## Streptomyces coelicolor hmgA Homogentisate 1,2-dioxygenase

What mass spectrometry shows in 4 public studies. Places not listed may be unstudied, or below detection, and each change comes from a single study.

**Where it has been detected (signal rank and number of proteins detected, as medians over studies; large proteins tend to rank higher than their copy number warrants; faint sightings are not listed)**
* cultured cells: no. 510 of 1900 (4 studies, 320 to 1300)

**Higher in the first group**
* atrA overexpression vs empty vector, both in scbA deletion strain, 27 h, in Streptomyces coelicolor A3(2) scbA deletion strains grown on solid 79NG medium: 1.6-fold (n=3)

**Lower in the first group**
* strain 2H1A vs wild type, in Streptomyces coelicolor colonies grown on SFM agar: 2.4-fold (n=3)
* strain 2H1I vs wild type, in Streptomyces coelicolor colonies grown on SFM agar: 3-fold (n=3)
* strain 8H1B vs wild type, in Streptomyces coelicolor colonies grown on SFM agar: 2.6-fold (n=3)
* strain 9H1A vs wild type, in Streptomyces coelicolor colonies grown on SFM agar: 3.5-fold (n=3)
* strain 9H1B vs wild type, in Streptomyces coelicolor colonies grown on SFM agar: 2.5-fold (n=3)